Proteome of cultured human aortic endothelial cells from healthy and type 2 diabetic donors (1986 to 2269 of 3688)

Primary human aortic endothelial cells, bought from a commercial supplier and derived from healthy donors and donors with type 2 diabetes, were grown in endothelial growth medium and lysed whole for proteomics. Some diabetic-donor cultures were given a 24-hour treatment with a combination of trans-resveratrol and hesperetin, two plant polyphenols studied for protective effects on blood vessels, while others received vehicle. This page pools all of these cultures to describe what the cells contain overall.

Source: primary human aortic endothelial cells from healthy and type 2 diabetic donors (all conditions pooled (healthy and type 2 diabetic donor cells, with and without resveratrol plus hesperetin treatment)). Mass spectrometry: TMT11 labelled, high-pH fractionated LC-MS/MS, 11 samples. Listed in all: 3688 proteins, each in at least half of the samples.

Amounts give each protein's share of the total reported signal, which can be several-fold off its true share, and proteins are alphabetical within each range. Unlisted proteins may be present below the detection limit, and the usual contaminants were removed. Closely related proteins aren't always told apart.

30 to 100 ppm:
ATP-binding cassette sub-family D member 3 (ABCD3); ATP-binding cassette sub-family F member 3 (ABCF3); Actin-binding LIM protein 1 (ABLIM1); Low molecular weight phosphotyrosine protein phosphatase (ACP1); Lysosomal acid phosphatase (ACP2); Malonate--CoA ligase ACSF3, mitochondrial (ACSF3); Long-chain-fatty-acid--CoA ligase 1 (ACSL1); Actin-related protein 10 (ACTR10); Adenosine deaminase (ADA); Disintegrin and metalloproteinase domain-containing protein 17 (ADAM17); Acireductone dioxygenase (ADI1); ADP-ribosylhydrolase ARH3 (ADPRS); Acylglycerol kinase, mitochondrial (AGK); AH receptor-interacting protein (AIP); A-kinase anchor protein 13 (AKAP13); THO complex subunit 4 (ALYREF); Rabankyrin-5 (ANKFY1); Anoctamin-10 (ANO10); ADP-ribosylation factor GTPase-activating protein 3 (ARFGAP3).
Brefeldin A-inhibited guanine nucleotide-exchange protein 1 (ARFGEF1); Arf-GAP with SH3 domain, ANK repeat and PH domain-containing protein 2 (ASAP2); Sodium/potassium-transporting ATPase subunit beta-1 (ATP1B1); ATP synthase F(0) complex subunit f, mitochondrial (ATP5MF); V-type proton ATPase subunit D (ATP6V1D); V-type proton ATPase subunit F (ATP6V1F); Apoptosis regulator BAX (BAX); Breast cancer anti-estrogen resistance protein 1 (BCAR1); Bone marrow stromal antigen 2 (BST2); Bystin (BYSL); Macrophage-capping protein (CAPG); Caspase-4 (CASP4); Core-binding factor subunit beta (CBFB); Carbonyl reductase [NADPH] 3 (CBR3); Coiled-coil and C2 domain-containing protein 1B (CC2D1B); Coiled-coil domain-containing protein 22 (CCDC22); Coiled-coil domain-containing protein 93 (CCDC93); Leukocyte surface antigen CD47 (CD47); Cyclin-dependent kinase 17 (CDK17).
Cyclin-dependent kinase 2 (CDK2); Cyclin-dependent kinase 5 (CDK5); Phosphatidate cytidylyltransferase 2 (CDS2); CUGBP Elav-like family member 1 (CELF1); Cell surface hyaluronidase CEMIP2 (CEMIP2); Charged multivesicular body protein 1a (CHMP1A); Charged multivesicular body protein 2b (CHMP2B); Charged multivesicular body protein 3 (CHMP3); Charged multivesicular body protein 6 (CHMP6); Cold-inducible RNA-binding protein (CIRBP); Putative lipid scramblase CLPTM1 (CLPTM1); Clusterin (CLU); CKLF-like MARVEL transmembrane domain-containing protein 6 (CMTM6); CCR4-NOT transcription complex subunit 1 (CNOT1); COMM domain-containing protein 10 (COMMD10); Coatomer subunit gamma-2 (COPG2); COP9 signalosome complex subunit 6 (COPS6); COP9 signalosome complex subunit 7a (COPS7A); Cytochrome c oxidase subunit 6C (COX6C).
Copine-1 (CPNE1); Carnitine O-acetyltransferase (CRAT); Crk-like protein (CRKL); Protein CutA (CUTA); Cytochrome b5 (CYB5A); Cytochrome b-245 chaperone 1 (CYBC1); Cytochrome c1, heme protein, mitochondrial (CYC1); Small ribosomal subunit protein mS29 (DAP3); DDB1- and CUL4-associated factor 7 (DCAF7); Dynactin subunit 5 (DCTN5); ATP-dependent RNA helicase DDX39A (DDX39A); Diacylglycerol kinase alpha (DGKA); ATP-dependent RNA helicase DHX30 (DHX30); Disco-interacting protein 2 homolog B (DIP2B); Exosome complex exonuclease RRP44 (DIS3); DnaJ homolog subfamily B member 12 (DNAJB12); DnaJ homolog subfamily C member 5 (DNAJC5); Dedicator of cytokinesis protein 1 (DOCK1); Dipeptidyl peptidase 9 (DPP9).
Ethylmalonyl-CoA decarboxylase (ECHDC1); Egl nine homolog 1 (EGLN1); Translation initiation factor eIF2B subunit gamma (EIF2B3); Translation initiation factor eIF2B subunit delta (EIF2B4); Eukaryotic translation initiation factor 4 gamma 3 (EIF4G3); Engulfment and cell motility protein 2 (ELMO2); ER membrane protein complex subunit 2 (EMC2); Echinoderm microtubule-associated protein-like 4 (EML4); Ephrin type-A receptor 2 (EPHA2); Transcriptional regulator ERG (ERG); Endoplasmic reticulum-Golgi intermediate compartment protein 1 (ERGIC1); Endoplasmic reticulum-Golgi intermediate compartment protein 3 (ERGIC3); Fatty acid desaturase 3 (FADS3); Protein FAM114A2 (FAM114A2); Protein FAM162A (FAM162A); Protein furry homolog-like (FRYL); Far upstream element-binding protein 3 (FUBP3); RNA-binding protein FXR2 (FXR2); Gamma-aminobutyric acid receptor-associated protein-like 2 (GABARAPL2).
Galactokinase (GALK1); Golgi-specific brefeldin A-resistance guanine nucleotide exchange factor 1 (GBF1); Guanylate-binding protein 2 (GBP2); Glutaryl-CoA dehydrogenase, mitochondrial (GCDH); Golgi-associated plant pathogenesis-related protein 1 (GLIPR2); Guanine nucleotide-binding protein G(i) subunit alpha-3 (GNAI3); Guanine nucleotide-binding protein subunit beta-4 (GNB4); Dihydroxyacetone phosphate acyltransferase (GNPAT); Golgin subfamily A member 2 (GOLGA2); Golgi phosphoprotein 3 (GOLPH3); Growth factor receptor-bound protein 10 (GRB10); Progranulin (GRN); General transcription factor IIF subunit 2 (GTF2F2); Beta-glucuronidase (GUSB); Histone H3-7 (H3-7); Histone acetyltransferase type B catalytic subunit (HAT1); HBS1-like protein (HBS1L); High mobility group protein B3 (HMGB3); Heterogeneous nuclear ribonucleoprotein H3 (HNRNPH3).
Estradiol 17-beta-dehydrogenase 11 (HSD17B11); Inhibitor of nuclear factor kappa-B kinase subunit beta (IKBKB); Inositol-3-phosphate synthase 1 (ISYNA1); Inositol 1,4,5-trisphosphate-gated calcium channel ITPR2 (ITPR2); Intersectin-2 (ITSN2); KN motif and ankyrin repeat domain-containing protein 3 (KANK3); Lysine-specific demethylase 6B (KDM6B); Vascular endothelial growth factor receptor 2 (KDR); 3-ketodihydrosphingosine reductase (KDSR); Kinesin-like protein KIF13B (KIF13B); Mast/stem cell growth factor receptor Kit (KIT); LanC-like protein 2 (LANCL2); Leucine--tRNA ligase, mitochondrial (LARS2); LIM and calponin homology domains-containing protein 1 (LIMCH1); Lysosomal acid lipase/cholesteryl ester hydrolase (LIPA); Leucine-rich repeat-containing protein 57 (LRRC57); Lymphocyte antigen 75 (LY75); Cell growth-regulating nucleolar protein (LYAR); Leucine zipper transcription factor-like protein 1 (LZTFL1).
m-AAA protease-interacting protein 1, mitochondrial (MAIP1); Mannosyl-oligosaccharide 1,2-alpha-mannosidase IB (MAN1A2); Alpha-mannosidase 2 (MAN2A1); Dual specificity mitogen-activated protein kinase kinase 3 (MAP2K3); Mapk-regulated corepressor-interacting protein 1 (MCRIP1); Methionine aminopeptidase 2 (METAP2); Lactadherin (MFGE8); Mitofusin-2 (MFN2); Alpha-1,3-mannosyl-glycoprotein 2-beta-N-acetylglucosaminyltransferase (MGAT1); Alpha-1,6-mannosyl-glycoprotein 2-beta-N-acetylglucosaminyltransferase (MGAT2); Microsomal glutathione S-transferase 1 (MGST1); Glutathione S-transferase 3, mitochondrial (MGST3); Large ribosomal subunit protein uL1m (MRPL1); Large ribosomal subunit protein uL13m (MRPL13); Large ribosomal subunit protein mL37 (MRPL37); Large ribosomal subunit protein uL29m (MRPL47); Large ribosomal subunit protein mL48 (MRPL48); Large ribosomal subunit protein mL50 (MRPL50); Large ribosomal subunit protein bL9m (MRPL9).
Small ribosomal subunit protein uS15m (MRPS15); Small ribosomal subunit protein mS23 (MRPS23); Small ribosomal subunit protein mS26 (MRPS26); Small ribosomal subunit protein bS6m (MRPS6); ATP synthase F(0) complex subunit 8 (MT-ATP8); Mevalonate kinase (MVK); Myc target protein 1 (MYCT1); NBAS subunit of NRZ tethering complex (NBAS); NADH dehydrogenase [ubiquinone] 1 alpha subcomplex subunit 9, mitochondrial (NDUFA9); NADH dehydrogenase [ubiquinone] 1 alpha subcomplex assembly factor 2 (NDUFAF2); NADH dehydrogenase [ubiquinone] 1 subunit C2 (NDUFC2); NADH dehydrogenase [ubiquinone] iron-sulfur protein 2, mitochondrial (NDUFS2); Nectin-2 (NECTIN2); Nuclear factor NF-kappa-B p105 subunit (NFKB1); Nucleolar and coiled-body phosphoprotein 1 (NOLC1); Ribosyldihydronicotinamide dehydrogenase [quinone] (NQO2); 5'-nucleotidase domain-containing protein 2 (NT5DC2); ADP-ribose pyrophosphatase, mitochondrial (NUDT9); Protein numb homolog (NUMB).
Nuclear pore complex protein Nup160 (NUP160); Nucleoporin p54 (NUP54); 2'-5'-oligoadenylate synthase 2 (OAS2); Oxysterol-binding protein-related protein 3 (OSBPL3); Oxysterol-binding protein-related protein 9 (OSBPL9); Polyadenylate-binding protein 2 (PABPN1/BCL2L2); Propionyl-CoA carboxylase beta chain, mitochondrial (PCCB); Phosducin-like protein 3 (PDCL3); [Pyruvate dehydrogenase [acetyl-transferring]]-phosphatase 1, mitochondrial (PDP1); Sister chromatid cohesion protein PDS5 homolog A (PDS5A); Pyridoxal kinase (PDXK); Peflin (PEF1); Prefoldin subunit 4 (PFDN4); Glucose 1,6-bisphosphate synthase (PGM2L1); Piezo-type mechanosensitive ion channel component 1 (PIEZO1); Phosphatidylinositol 5-phosphate 4-kinase type-2 gamma (PIP4K2C); Phospholipid scramblase 1 (PLSCR1); Protein O-glucosyltransferase 3 (POGLUT3); DNA-directed RNA polymerase II subunit RPB2 (POLR2B).
Peptidyl-prolyl cis-trans isomerase C (PPIC); Protein phosphatase methylesterase 1 (PPME1); Palmitoyl-protein thioesterase 1 (PPT1); 5'-AMP-activated protein kinase subunit gamma-1 (PRKAG1); Protein kinase C alpha type (PRKCA); Interferon-inducible double-stranded RNA-dependent protein kinase activator A (PRKRA); Protein arginine N-methyltransferase 5 (PRMT5); PC4 and SFRS1-interacting protein (PSIP1); Prostaglandin G/H synthase 1 (PTGS1); Receptor-type tyrosine-protein phosphatase F (PTPRF); Transcriptional activator protein Pur-alpha (PURA); Transcriptional regulator protein Pur-beta (PURB); Apoptosis-associated speck-like protein containing a CARD (PYCARD); Partner of Y14 and mago (PYM1); Queuosine 5'-phosphate N-glycosylase/hydrolase (QNG1); Transcriptional regulator QRICH1 (QRICH1); Ras-related protein Rab-3D (RAB3D); Ras-related protein Rab-4B (RAB4B); Ras-related protein Rab-5A (RAB5A).
Geranylgeranyl transferase type-2 subunit alpha (RABGGTA); Ras-related C3 botulinum toxin substrate 2 (RAC2); Histone-binding protein RBBP7 (RBBP7); Oligoribonuclease, mitochondrial (REXO2); Chaperone Ric-8A (RIC8A); Antiviral innate immune response receptor RIG-I (RIGI); Replication protein A 14 kDa subunit (RPA3); Ribosomal protein eL22-like (RPL22L1); Ribosomal protein uL24-like (RPL26L1); Ribosomal protein eL42-like (RPL36AL); Regulation of nuclear pre-mRNA domain-containing protein 1B (RPRD1B); Ribosomal protein S6 kinase alpha-3 (RPS6KA3); Ras-related GTP-binding protein A (RRAGA/RRAGB); Ribonucleoside-diphosphate reductase subunit M2 B (RRM2B); U4/U6.U5 tri-snRNP-associated protein 1 (SART1); Retinoid-inducible serine carboxypeptidase (SCPEP1); Protein transport protein Sec16A (SEC16A); Protein transport protein Sec61 subunit beta (SEC61B); Selenoprotein H (SELENOH).
Serpin B8 (SERPINB8); Actin-histidine N-methyltransferase (SETD3); Splicing factor 3B subunit 4 (SF3B4); N-sulphoglucosamine sulphohydrolase (SGSH); SH3 domain-binding protein 4 (SH3BP4); Protein Shroom4 (SHROOM4); Shootin-1 (SHTN1); Solute carrier family 12 member 4 (SLC12A4); Monocarboxylate transporter 4 (SLC16A3); Neutral amino acid transporter B(0) (SLC1A5); Equilibrative nucleoside transporter 1 (SLC29A1); Zinc transporter 7 (SLC30A7); WD40 repeat-containing protein SMU1 (SMU1); Synaptosomal-associated protein 29 (SNAP29); Small nuclear ribonucleoprotein Sm D1 (SNRPD1); Sorting nexin-18 (SNX18); Sperm-associated antigen 7 (SPAG7); Signal peptidase complex subunit 3 (SPCS3); SLIT-ROBO Rho GTPase-activating protein 2 (SRGAP2).
Signal transducer and activator of transcription 5B (STAT5B/STAT5A); Syntaxin-18 (STX18); Syntaxin-4 (STX4); Inactive C-alpha-formylglycine-generating enzyme 2 (SUMF2); Transcription elongation factor SPT5 (SUPT5H); Transcription elongation factor SPT6 (SUPT6H); Synergin gamma (SYNRG); Tapasin (TAPBP); Tubulin-specific chaperone D (TBCD); Serine/threonine-protein kinase TBK1 (TBK1); F-box-like/WD repeat-containing protein TBL1XR1 (TBL1XR1); Transcription elongation factor A protein-like 4 (TCEAL4); Transferrin receptor protein 1 (TFRC); Thymocyte nuclear protein 1 (THYN1); Fructose-2,6-bisphosphatase TIGAR (TIGAR); Transmembrane 9 superfamily member 4 (TM9SF4); Transmembrane emp24 domain-containing protein 4 (TMED4); Tumor necrosis factor alpha-induced protein 8-like protein 3 (TNFAIP8L3); Toll-interacting protein (TOLLIP).
E3 ubiquitin-protein ligase TRIM22 (TRIM22); Thioredoxin, mitochondrial (TXN2); U2 snRNP-associated SURP motif-containing protein (U2SURP); Ubiquitin-conjugating enzyme E2 E1 (UBE2E1); Ubiquitin-conjugating enzyme E2 J1 (UBE2J1); Ubiquitin-conjugating enzyme E2 variant 2 (UBE2V2); Ubiquitin-like domain-containing CTD phosphatase 1 (UBLCP1); Ubiquilin-1 (UBQLN1); Ubiquitin recognition factor in ER-associated degradation protein 1 (UFD1); Cytochrome b-c1 complex subunit 7 (UQCRB); Ubiquitin carboxyl-terminal hydrolase 15 (USP15); Vesicle-associated membrane protein 5 (VAMP5); Vesicle-associated membrane protein 7 (VAMP7); Non-selective voltage-gated ion channel VDAC3 (VDAC3); Vitamin K epoxide reductase complex subunit 1 (VKORC1); VPS35 endosomal protein-sorting factor-like (VPS35L); Putative WAS protein family homolog 3 (WASH3P/WASH2P/WASH6P/…); YLP motif-containing protein 1 (YLPM1).